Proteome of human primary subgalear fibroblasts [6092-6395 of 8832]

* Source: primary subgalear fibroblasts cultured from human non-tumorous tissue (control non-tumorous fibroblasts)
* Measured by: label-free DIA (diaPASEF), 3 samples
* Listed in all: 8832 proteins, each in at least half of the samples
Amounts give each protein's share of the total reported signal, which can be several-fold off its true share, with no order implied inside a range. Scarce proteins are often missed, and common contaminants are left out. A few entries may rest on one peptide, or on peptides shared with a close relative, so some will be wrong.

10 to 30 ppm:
* ABCC9
* ABL1
* ABLIM2
* ADAM15
* AHDC1
* APOL3
* ARID1B
* ASB6
* ATP7A
* AZI2
* BAZ2A
* BBS5
* BDH1
* BLTP3B
* BMPR1A
* C14orf119
* CAAP1
* CADPS
* CASP10
* CCDC86
* CCNE1
* CCNH
* CHST12
* CLDND1
* CLGN
* CLMN
* CNNM4
* COQ3
* COQ8A
* CXorf38
* DCP1A
* DCUN1D4
* DENND2A
* DMAC2
* DNAAF10
* DNAH3
* DPH1
* DPY30
* ECD
* EEF1AKMT2
* EFS
* EHMT2
* ELP6
* EVI5
* FBXO38
* FBXO4
* FBXW8
* FEM1B
* FHIP1B
* FHIP2B
* GALNT11
* GET1
* GJC1
* GLA
* GLT8D2
* GTPBP10
* GTPBP2
* GXYLT1
* HAUS5
* HDAC4
* HDAC8
* HECTD4
* IFT43
* IGSF8
* INPP4B
* IRF2BP1
* ITM2C
* KIAA0513
* LRMDA
* MAD2L1
* MAOA
* MAP3K6
* MAZ
* MED17
* MFAP5
* MFHAS1
* MGME1
* MLPH
* MRPL52
* MTSS2
* NAA40
* NACC1
* NCOA1
* NCOR1
* NDFIP2
* NDST1
* NEBL
* NES
* NFKBIE
* NFX1
* NFYB
* NLGN2
* PBK
* PEDS1
* PEX26
* PHLDA1
* PIK3CG
* PLA2R1
* POM121C
* PRMT3
* PTAR1
* RAB3A
* RAC2
* RB1
* RFLNB
* RFX5
* RNF41
* RTN1
* RUNX1T1
* RWDD2B
* SEMA5A
* SENP2
* SFXN2
* SGCG
* SLC1A3
* SLC35F5
* SLC39A8
* SLC5A6
* SLIT2
* SMCR8
* SMIM7
* SNX16
* SOS2
* SOWAHC
* SPHK1
* SPON2
* SPRED1
* SUPT4H1
* TCF12
* TCTN3
* TEX2
* THOC5
* TMEM129
* TMEM161B
* TMEM248
* TMEM267
* TNFRSF10D
* TOM1L1
* TOR2A
* TPD52L1
* TRANK1
* TRIM63
* TTC19
* TTC8
* TXNDC11
* UBE2E3
* UNG
* UTP25
* VEZF1
* VMA22
* WDR24
* ZMIZ1

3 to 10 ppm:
* ABHD13
* ADAM33
* ADAMTSL4
* ADM
* AFF4
* ALDH1A3
* ANGEL2
* ARF1
* ARHGAP23
* ARLN
* ATP5IF1
* ATXN7L3B
* B4GALT7
* BBS4
* BSN
* C3
* CBLL1
* CCDC170
* CEP170B
* CFAP298
* CHCHD6
* CHKA
* CIBAR1
* CLEC16A
* COL18A1
* COL6A6
* CORO1A
* CPM
* CRIPT
* CTH
* DDX49
* DDX52
* DHX32
* DNAAF2
* DNAH11
* DNAJC17
* DNASE1L1
* DVL3
* ENPP4
* ERF
* ESPNL
* EXTL3
* FAM110B
* FAM118A
* FAM171A1
* FBXO9
* FNBP1L
* GALC
* GAN
* GGACT
* GORAB
* GRAMD4
* HACD1
* HAUS2
* HIP1
* HPDL
* HUS1
* HVCN1
* INPP5F
* ISG20L2
* ITGB8
* KATNAL1
* KLF13
* LAYN
* LEO1
* LGALSL
* LIAS
* LIG4
* LYN
* LZTS2
* MBD2
* MEGF6
* METTL1
* METTL14
* MID1IP1
* MORC2
* MR1
* MSH3
* NCAM2
* NCBP3
* NFAT5
* NFIB
* NFYC
* NSMCE4A
* OGFOD3
* PACS2
* PDCD2L
* PDSS2
* PHIP
* PHKA1
* PIGN
* PMS1
* POLD1
* POLR1B
* POP4
* PXDC1
* PYROXD2
* QRSL1
* RCCD1
* RELB
* RIC8B
* RIPK2
* RMND5A
* RNASEH2A
* RNASEL
* RNASET2
* RNF181
* ROGDI
* RSPRY1
* SARAF
* SCOC
* SEC14L2
* SEPSECS
* SFT2D3
* SH2B1
* SH3BGR
* SHTN1
* SIK3
* SIRT1
* SLC16A2
* SLC25A16
* SLC25A52
* SLC30A6
* SLU7
* SLX9
* SMAD5
* SNX11
* STAU2
* STON2
* STRADA
* SUSD2
* SZRD1
* TAB2
* TANC1
* TASOR
* TDP2
* TIMM8B
* TMEM147
* TMEM230
* TMEM68
* TMUB2
* TOPAZ1
* TRMT2A
* TXLNG
* USP20
* VEZT
* VOPP1
* WAPL
* WWC2
* YPEL5
* ZEB1
* ZFP91